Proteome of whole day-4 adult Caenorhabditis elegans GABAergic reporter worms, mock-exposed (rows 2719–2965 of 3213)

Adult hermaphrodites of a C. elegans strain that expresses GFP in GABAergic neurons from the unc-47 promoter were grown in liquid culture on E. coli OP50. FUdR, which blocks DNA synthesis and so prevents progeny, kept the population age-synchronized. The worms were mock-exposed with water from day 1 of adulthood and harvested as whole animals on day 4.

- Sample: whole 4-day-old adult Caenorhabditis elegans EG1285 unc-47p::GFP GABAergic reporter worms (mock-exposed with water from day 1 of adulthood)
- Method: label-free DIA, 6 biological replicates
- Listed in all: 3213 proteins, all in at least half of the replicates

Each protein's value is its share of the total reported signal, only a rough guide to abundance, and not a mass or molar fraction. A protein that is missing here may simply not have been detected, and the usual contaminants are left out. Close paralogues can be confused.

MARVEL domain-containing protein (CELE_Y79H2A.2) [Q9U1R9]: 18 ppm; Innexin-16 (inx-16) [O61787]: 18 ppm; Peptidyl-prolyl cis-trans isomerase sig-7 (sig-7) [G5EEW6]: 18 ppm; SYM-1 protein (sym-1) [G5EFP4]: 18 ppm; UBX domain-containing protein 3 (ubxn-3) [H2L056]: 18 ppm; Probable ADP-dependent glucokinase (C50D2.7) [Q86S40]: 18 ppm; Uracil-DNA glycosylase (ung-1) [Q9U221]: 18 ppm; Low-density lipoprotein receptor-related protein (lrp-1) [Q04833]: 18 ppm; Zonadhesin-like (CELE_Y69H2.3) [A8WI97]: 18 ppm; MoRTal germline (mrt-1) [Q8T3E0]: 18 ppm; Mediator of RNA polymerase II transcription subunit 21 (CELE_Y49F6C.8) [Q9TYJ3]: 18 ppm; Lysozyme-like protein 2 (lys-2) [O62416]: 18 ppm; Golgi SNAP receptor complex member 1 (gos-28) [Q95ZW1]: 18 ppm; Transcription initiation factor IIB (ttb-1) [O16991]: 18 ppm; beta-N-acetylhexosaminidase (hex-2) [G5EFL1]: 17 ppm; Protein cab-1 (cab-1) [Q93249]: 17 ppm; SWI/SNF chromatin remodeling complex subunit swsn-7 (swsn-7) [Q09441]: 17 ppm; Target of rapamycin homolog (let-363) [Q95Q95]: 17 ppm; E3 ubiquitin-protein ligase ubr-1 (ubr-1) [P91133]: 17 ppm; USP domain-containing protein (usp-50) [G5EBW2]: 17 ppm; Cell division cycle protein 73 (cdc-73) [Q9N5U5]: 17 ppm; Putative prenylated protein tyrosine phosphatase (PRL-1) [G5EG43]: 17 ppm; Probable 5-formyltetrahydrofolate cyclo-ligase (Y106G6E.4) [Q9XWE6]: 17 ppm; WD repeat-containing protein 46 (wdr-46) [Q19873]: 17 ppm; G domain-containing protein (noa-1) [O18196]: 17 ppm; PIH1 domain-containing protein (CELE_F32D8.4) [Q19965]: 17 ppm; Conserved domain protein (C18E9.5) [Q18091]: 17 ppm.
Remorin_C domain-containing protein (hpo-32) [P91017]: 17 ppm; Cuticle collagen 19 (col-19) [P18835]: 17 ppm; Protein Scribble homolog let-413 (let-413) [O61967]: 17 ppm; Ubiquitin carboxyl-terminal hydrolase cyk-3 (cyk-3) [Q8WT44]: 17 ppm; PKS_AT domain-containing protein (C50D2.9) [Q8ITY6]: 17 ppm; REST corepressor rcor-1 (rcor-1) [Q95Y41]: 17 ppm; Heat Shock factor Binding protein (hsb-1) [Q9U3B7]: 17 ppm; Structural maintenance of chromosomes protein 4 (smc-4) [Q20060]: 17 ppm; Tudor domain-containing protein (rsd-6) [Q19491]: 17 ppm; THO Complex (Transcription factor/nuclear export) subunit (thoc-5) [C2BR94]: 17 ppm; Choline kinase B2 (ckb-2) [P46559]: 17 ppm; Uncharacterized protein ZK632.2 (ZK632.2) [P34648]: 17 ppm; PIX (PAK (p21-activated kinase) Interacting eXchange factor) homolog (pix-1) [Q21430]: 17 ppm; Peroxidasin homolog pxn-1 (pxn-1) [Q1ENI8]: 17 ppm; Alpha-2-MRAP_C domain-containing protein (5N226) [G5EF26]: 17 ppm; RanBD1 domain-containing protein (CELE_Y75B8A.25) [Q9XW62]: 17 ppm; NAD-dependent protein deacetylase sir-2.1 (sir-2.1) [Q21921]: 17 ppm; Lysozyme-like protein 1 (lys-1) [O62415]: 16 ppm; Ca2+/calmodulin-dependent protein phosphatase calcineurin subunit b (pbo-1) [Q9N2Y1]: 16 ppm; Mitochondrial Ribosomal Protein, Small (mrps-2) [O17004]: 16 ppm; Protein patched homolog 1 (ptc-1) [Q09614]: 16 ppm; Protein phosphatase (CELE_W09D10.4) [O18183]: 16 ppm; SHSP domain-containing protein (CELE_ZK1128.7) [G5EF99]: 16 ppm; Neuroblastoma-amplified sequence (smgl-1) [P90841]: 16 ppm; MFS domain-containing protein (C46C2.2) [Q18655]: 16 ppm; FERM domain (Protein4.1-ezrin-radixin-moesin) family (frm-5.1) [A0A4V0IJR4]: 16 ppm; Rab proteins geranylgeranyltransferase component A 1 (rep-1) [Q9BKQ5]: 16 ppm.
LiPocalin-Related protein (lpr-3) [G5EEA2]: 16 ppm; Cytokinesis defective protein 7 (cyk-7) [P34325]: 16 ppm; SnoaL-like domain-containing protein (CELE_Y48E1C.4) [Q8I0Z3]: 16 ppm; NAD kinase 2, mitochondrial (nadk-2) [Q9XXI5]: 16 ppm; Probable tyrosine-protein phosphatase pir-2 (pir-2) [P34442]: 16 ppm; Serine/threonine-protein kinase RIO3 (riok-3) [P34649]: 16 ppm; PLD phosphodiesterase domain-containing protein (CELE_E04F6.4) [Q19056]: 16 ppm; Skp1-related protein (skr-3) [G5EE67]: 16 ppm; Yeast SEC homolog (sec-24.2) [Q23368]: 16 ppm; Protein-tyrosine-phosphatase (CELE_W03F11.4) [O01777]: 16 ppm; Protein CASP (ceh-44) [Q8IA98]: 16 ppm; Protein SHQ1 homolog (Y48A5A.1) [Q9TYM6]: 16 ppm; C-type LECtin (clec-50) [Q9XUL7]: 16 ppm; UPF0046 protein K07C11.7 (K07C11.7) [Q21268]: 16 ppm; Cytochrome b561 domain-containing protein (C13B4.1) [A0A486WTC7]: 16 ppm; Ribosome biogenesis protein NSA1 (CELE_T06E6.1) [O45757]: 16 ppm; Carbonic anhydrase (cah-6) [O02637]: 16 ppm; PH domain-containing protein (CELE_F11D5.1) [H2KZQ0]: 16 ppm; COP9 signalosome complex subunit 4 (csn-4) [Q9N359]: 16 ppm; Ryanodine receptor 44F (unc-68) [A0A2C9C2X2]: 16 ppm; Gut-specific cysteine proteinase (cpr-1) [P25807]: 16 ppm; Nitrilase and fragile histidine triad fusion protein NitFhit (nft-1) [O76463]: 16 ppm; NOmpA Homolog (Drosophila nompA: no mechanoreceptor potential A) (noah-1) [H2KZ73]: 16 ppm; CX domain-containing protein (C44C10.9) [A4UVK2]: 16 ppm; ATP-dependent DNA helicase (CELE_Y69H2.7) [K8F7X9]: 16 ppm; RNA helicase (sacy-1) [Q9N5K1]: 16 ppm; Major sperm protein (tag-267) [Q23205]: 15 ppm.
Transcription-associated protein 1 (trr-1) [G5EEV2]: 15 ppm; SEC7 domain-containing protein (agef-1) [G5EFH7]: 15 ppm; Phosphatidylinositol-binding clathrin assembly protein unc-11 (unc-11) [Q9XZI6]: 15 ppm; LIM domain family (lim-9) [A0A0K3AQM0]: 15 ppm; FAD-binding PCMH-type domain-containing protein (dhgd-1) [G5EE46]: 15 ppm; Protein MAK16 homolog (C16A3.6) [Q18035]: 15 ppm; Matrin-type domain-containing protein (repo-1) [Q19335]: 15 ppm; RRP15-like protein (F53E10.6) [P91318]: 15 ppm; Peptidase_M1_N domain-containing protein (CELE_F47B8.8) [Q20521]: 15 ppm; ANAPC4_WD40 domain-containing protein (aipl-1) [O17939]: 15 ppm; CHK domain-containing protein (CELE_T16G1.7) [Q9U368]: 15 ppm; Uncharacterized protein B0303.7 (B0303.7) [P34258]: 15 ppm; Phosphoinositide phospholipase C (plc-4) [Q21754]: 15 ppm; Bifunctional lysine-specific demethylase and histidyl-hydroxylase NO66 (jmjc-1) [O01658]: 15 ppm; Na-K-Cl Cotransporter homolog (nkcc-1) [G5EEQ4]: 15 ppm; Smu-2 suppressor of mec-8 and unc-52 protein (smu-2) [Q9N4U5]: 15 ppm; Skp1-related protein (skr-7) [G5EDY3]: 15 ppm; Synaptonemal complex protein 4 (syp-4) [Q9N5K3]: 15 ppm; Translocon-associated protein subunit gamma (trap-3) [Q95XS1]: 15 ppm; LITAF domain-containing protein (CELE_Y87G2A.19) [Q56VY4]: 15 ppm; protein disulfide-isomerase (CELE_Y49E10.4) [Q9XTU8]: 15 ppm; Putative H/ACA ribonucleoprotein complex subunit 2-like protein (Y48A6B.3) [Q9XXD4]: 15 ppm; Fatty Acid/Retinol binding protein (far-8) [Q21152]: 15 ppm; CaDmium Responsive (cdr-2) [G5ECX9]: 15 ppm; Utp13 domain-containing protein (CELE_Y53C12B.1) [O18215]: 15 ppm; Transmembrane protein 201 homolog (samp-1) [Q22747]: 15 ppm; Zinc finger CCCH domain-containing protein 6 (CELE_T26A8.4) [Q22805]: 15 ppm.
Probable FAD synthase (flad-1) [Q22017]: 15 ppm; GRAM domain-containing protein (wbp-2) [Q18966]: 15 ppm; Uncharacterized protein F21D5.5 (F21D5.5) [Q19683]: 15 ppm; glutaminase (glna-1) [B0M0N9]: 14 ppm; 26S rRNA (cytosine-C(5))-methyltransferase nsun-5 (nsun-5) [Q9NAA7]: 14 ppm; Protein yippee-like (CELE_F02E9.1) [O01314]: 14 ppm; FHA domain-containing protein (edc-4) [A0A8S4QBN9]: 14 ppm; Multidrug resistance protein mrp-7 (mrp-7) [Q9U2G5]: 14 ppm; Protection of telomeres homolog 2 (pot-2) [O45595]: 14 ppm; THaumatiN family (thn-2) [Q19876]: 14 ppm; Endoplasmic reticulum junction formation protein lunapark-1 (lnp-1) [Q17667]: 14 ppm; Probable manganese-transporting ATPase catp-8 (catp-8) [P90747]: 14 ppm; HTH La-type RNA-binding domain-containing protein (larp-5) [H2KZU0]: 14 ppm; Spindly-like protein spdl-1 (spdl-1) [Q17695]: 14 ppm; Probable type I inositol 1,4,5-trisphosphate 5-phosphatase (ipp-5) [Q17848]: 14 ppm; DNA repair protein rad-50 (rad-50) [O44199]: 14 ppm; Cleft lip and palate transmembrane protein 1 homolog (CELE_R166.2) [Q22003]: 14 ppm; Dipeptidyl peptidase family member 2 (dpf-2) [Q18253]: 14 ppm; Probable cyclin-dependent kinase 9 (cdk-9) [Q9TVL3]: 14 ppm; p-GlycoProtein related (pgp-9) [G5EG58]: 14 ppm; CYtochrome P450 family (cyp-32b1) [Q9N4Q5]: 14 ppm; Cytochrome c oxidase assembly factor 7 homolog (coa-7) [Q23450]: 14 ppm; SWI/SNF chromatin-remodeling accessory subunit 1 (ham-3) [Q09646]: 14 ppm; CYtochrome P450 family (cyp-37a1) [Q9XVA6]: 14 ppm; Uncharacterized protein (CELE_T25B2.2) [B1GRL0]: 14 ppm; Inhibitor of nuclear factor kappa-B kinase epsilon subunit homolog 1 (ikke-1) [P32742]: 13 ppm; Uncharacterized protein B0464.6 (B0464.6) [Q03564]: 13 ppm.
Arrestin_C domain-containing protein (arrd-14) [O17983]: 13 ppm; TransThyretin-Related family domain (ttr-26) [Q9XXR5]: 13 ppm; Protein SDA1 homolog (pro-3) [Q9NEU2]: 13 ppm; Ig-like domain-containing protein (CELE_F25E2.2) [G4SF79]: 13 ppm; Protein MAK10 homolog (natc-1) [O17003]: 13 ppm; ABC Transporter family (abt-4) [Q9TXV8]: 13 ppm; Tetratricopeptide repeat-containing protein trd-1 (trd-1) [P41842]: 13 ppm; Peptidase_M14 domain-containing protein (CELE_F02D8.4) [G5EC96]: 13 ppm; RUN domain-containing protein (CELE_T10B10.3) [A0A8S4QCL7]: 13 ppm; Sjogren's syndrome/scleroderma autoantigen 1 (Autoantigen p27) (CELE_Y39A1A.3) [G5EEN7]: 13 ppm; Transcription factor dpl-1 (dpl-1) [Q22703]: 13 ppm; ImmunoGlobulin-like Cell adhesion Molecule family (igcm-3) [A0A8S4Q9R2]: 13 ppm; Carboxylic ester hydrolase (cest-35.1) [O16497]: 13 ppm; Pharyngeal muscle protein 2 (phm-2) [O62203]: 13 ppm; Pre-mRNA-splicing factor SLU7 (sluh-7) [Q21278]: 13 ppm; Embryonic mRna (mRNA) Anterior (era-1) [O45146]: 13 ppm; OTU domain-containing protein (CELE_Y48G1C.8) [V6CL71]: 13 ppm; Glutamyl-tRNA(Gln) amidotransferase subunit A, mitochondrial (CELE_Y41D4A.6) [Q95Y25]: 13 ppm; CRAL-TRIO domain-containing protein (CELE_F55D12.2) [C1P648]: 13 ppm; FYVE-type domain-containing protein (CELE_F22G12.4) [G1K105]: 13 ppm; F-box domain-containing protein (fbxa-64) [P91522]: 13 ppm; Dot/Icm T4SS effector (CELE_R05H10.3) [G5EDL4]: 13 ppm; Aldedh domain-containing protein (alh-11) [Q20352]: 13 ppm; Cys_knot domain-containing protein (CELE_T23B12.8) [A7DT38]: 13 ppm; RING-type E3 ubiquitin transferase (znf-598) [A0A5K1ICF1]: 13 ppm; Spondin-1 (spon-1) [Q19305]: 13 ppm; Large ribosomal subunit protein bL19m (mrpl-19) [Q95Y83]: 13 ppm.
C-factor (C55A6.3) [P90778]: 13 ppm; PHD-type domain-containing protein (phf-10) [Q2A949]: 13 ppm; Probable cytochrome P450 CYP44 (cyp-44A1) [Q09660]: 13 ppm; Serine/threonine-protein kinase mrck-1 (mrck-1) [O01583]: 13 ppm; BTB domain-containing protein (C25A11.2) [Q18140]: 13 ppm; U3 small nucleolar ribonucleoprotein protein MPP10 (CELE_Y75B8A.7) [Q9XW58]: 13 ppm; 39S ribosomal protein L52, mitochondrial (CELE_Y95D11A.1) [Q9U1P7]: 13 ppm; Retinoblastoma-like protein homolog lin-35 (lin-35) [G5EDT1]: 13 ppm; Cell division cycle protein 27 homolog (mat-1) [Q9N593]: 13 ppm; Troponin I 3 (tni-3) [Q9XUN9]: 13 ppm; Probable peptidyl-tRNA hydrolase 2 (C24G6.8) [O76387]: 13 ppm; Exocyst complex component 3 (sec-6) [Q19262]: 13 ppm; Putative serine protease pcp-1 (pcp-1) [P34610]: 13 ppm; Large ribosomal subunit protein uL23m (mrpl-23) [Q9GYS9]: 13 ppm; Leucine-rich repeat protein soc-2 (soc-2) [Q22875]: 13 ppm; Uncharacterized protein F44E2.9 (F44E2.9) [Q9GQ63]: 13 ppm; DUF3945 domain-containing protein (CELE_Y38E10A.17) [Q9NAJ4]: 13 ppm; DnaJ homolog subfamily B member 1 (dnj-1) [Q17438]: 13 ppm; FHA domain-containing protein (slmp-1) [U4PEB6]: 13 ppm; Raptor_N domain-containing protein (daf-15) [G5EEV7]: 13 ppm; Phosphotransferase (hxk-3) [Q9N4A5]: 13 ppm; Excretory canal abnormal exc-13 (exc-13) [O01454]: 12 ppm; Myosin motor domain-containing protein (myo-6) [O62244]: 12 ppm; Anaphase-promoting complex subunit 1 (mat-2) [O18191]: 12 ppm; MFS domain-containing protein (CELE_T08B1.1) [O44557]: 12 ppm; Suppressor/enhancer of lin-12 protein 9 (sel-9) [O17528]: 12 ppm; MARVEL domain-containing protein (C39H7.4) [Q18550]: 12 ppm.
Calponin-homology (CH) domain-containing protein (CELE_T15B12.1) [G4SJU0]: 12 ppm; Poly(A) RNA polymerase gld-2 (gld-2) [O17087]: 12 ppm; 39S ribosomal protein L50, mitochondrial (mrpl-50) [Q22623]: 12 ppm; Inosine triphosphate pyrophosphatase (hap-1) [Q9GYG4]: 12 ppm; VWFA domain-containing protein (CELE_R07E4.5) [Q21816]: 12 ppm; WD_REPEATS_REGION domain-containing protein (CELE_T02H6.1) [A9D0C6]: 12 ppm; Secreted protein (CELE_W09D6.4) [Q9XUJ5]: 12 ppm; Thioredoxin reductase 1 (trxr-1) [Q17745]: 12 ppm; Golgin-84 (C18C4.7) [A0A2C9C3A0]: 12 ppm; GH18 domain-containing protein (chil-10) [Q18607]: 12 ppm; DUF4440 domain-containing protein (CELE_R02C2.7) [Q7KPV8]: 12 ppm; DHR-2 domain-containing protein (CELE_F22G12.5) [A0A0K3AR51]: 12 ppm; CDK5RAP3 protein homolog (cdkr-3) [Q9U2Y2]: 12 ppm; TLC domain-containing protein fld-1 (fld-1) [G5EF48]: 12 ppm; Acyl-CoA thioesterase II (C37H5.13) [Q95Q68]: 12 ppm; KH domain-containing protein (ascc-1) [A9Z1L6]: 12 ppm; Uncharacterized integrin beta-like protein C05D9.3 (C05D9.3) [Q9GYK2]: 12 ppm; Mitochondrial chaperone BCS1 (bcs-1) [Q20755]: 12 ppm; FYVE-type domain-containing protein (rabn-5) [Q19088]: 12 ppm; Phosphate carrier protein, mitochondrial (C33F10.12) [Q18390]: 12 ppm; Anillin-like protein 2 (ani-2) [Q09994]: 12 ppm; Uncharacterized protein F37A4.1 (F37A4.1) [P41879]: 12 ppm; RRM domain-containing protein (rnp-8) [O61711]: 12 ppm; Neur_chan_LBD domain-containing protein (lgc-34) [O17274]: 12 ppm; Rad60-SLD domain-containing protein (CELE_T04A8.8) [Q22144]: 12 ppm; Structural maintenance of chromosomes protein 5 (smc-5) [Q18237]: 12 ppm; DNA_MISMATCH_REPAIR_2 domain-containing protein (msh-2) [Q9TXR4]: 12 ppm.
CYtoKinesis defect (cyk-4) [Q9XUS9]: 12 ppm; Alpha,alpha-trehalose-phosphate synthase [UDP-forming] 1 (tps-1) [Q7YZT6]: 12 ppm; glutamine--fructose-6-phosphate transaminase (isomerizing) (gfat-1) [Q19130]: 11 ppm; Maternal embryonic leucine zipper kinase (pig-1) [U4PR86]: 11 ppm; Peptidyl-prolyl cis-trans isomerase 11 (cyn-11) [P52018]: 11 ppm; CID domain-containing protein (cids-2) [A5Z2V0]: 11 ppm; Palmitoyl-protein thioesterase 1 (ppt-1) [Q20390]: 11 ppm; Chondroitin proteoglycan 4 (cpg-4) [O16883]: 11 ppm; PIPK domain-containing protein (ppk-1) [O01759]: 11 ppm; Chromo domain-containing protein cec-4 (cec-4) [Q19972]: 11 ppm; Golgi resident protein GCP60 (CELE_Y41E3.7) [A0A078BQL1]: 11 ppm; Endo/exonuclease/phosphatase domain-containing protein (CELE_T08B6.4) [O44527]: 11 ppm; PPM-type phosphatase domain-containing protein (pdp-1) [Q9N4M0]: 11 ppm; AbLIM_anchor domain-containing protein (C30F12.5) [H2KZ48]: 11 ppm; Pumilio domain-containing protein 5 (puf-5) [Q20757]: 11 ppm; U6 snRNA-associated Sm-like protein LSm2 (gut-2) [E1B6V1]: 11 ppm; Phosphatidate cytidylyltransferase (cdgs-1) [P53439]: 11 ppm; Glutathione peroxidase (gpx-7) [A8WFK6]: 11 ppm; DH domain-containing protein (CELE_Y105E8A.25) [A0A0K3AQN0]: 11 ppm; Myeloid leukemia factor (CELE_Y17G7B.17) [Q9XXH7]: 11 ppm; EF-hand domain-containing protein (CELE_T10H9.8) [Q1XFY4]: 11 ppm; Piwi-like protein (sago-1) [A0A0T7CIX3]: 11 ppm; Kunitz/Bovine pancreatic trypsin inhibitor domain protein (CELE_T21D12.12) [O16784]: 11 ppm; Serine Rich Adhesion Protein-like (srap-1) [A0A5S9MMB0]: 11 ppm; COesterase domain-containing protein (cest-2.1) [G5EDJ7]: 11 ppm; PhosphoLipase A2 Group (plag-15) [Q21515]: 11 ppm; AMP-Activated protein Kinase Gamma subunit (aakg-1) [A0A1T5HUK9]: 11 ppm.
Cytochrome b5 heme-binding domain-containing protein (cytb-5.2) [O01816]: 11 ppm; Adipocyte plasma membrane-associated protein (CELE_F57C2.5) [A0A0K3ARL4]: 10 ppm; Putative UDP-glucuronosyltransferase ugt-47 (ugt-47) [Q21706]: 10 ppm; Putative tRNA (cytidine(32)/guanosine(34)-2'-O)-methyltransferase (R74.7) [Q22031]: 10 ppm.